**Danio rerio aar2 (Protein AAR2 homolog)**

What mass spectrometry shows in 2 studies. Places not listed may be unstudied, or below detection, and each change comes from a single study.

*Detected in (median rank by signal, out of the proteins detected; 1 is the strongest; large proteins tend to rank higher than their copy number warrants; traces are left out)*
- embryo: rank 1700 of 3800 (1 study)
- PAC2 cells: rank 4100 of 6400 (1 study)

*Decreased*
- day 14 (stationary phase) vs day 8 (exponential phase) — zebrafish PAC2 embryonic cell line cultured cells — 1.6× (n=4)
- day 28 (late stationary phase) vs day 4 (early exponential phase) — zebrafish PAC2 embryonic cell line cultured cells — 2.7× (n=3)
- day 18 (early stationary phase) vs day 7 (mid-exponential phase) — zebrafish PAC2 embryonic cell line cultured cells — 2.4× (n=3)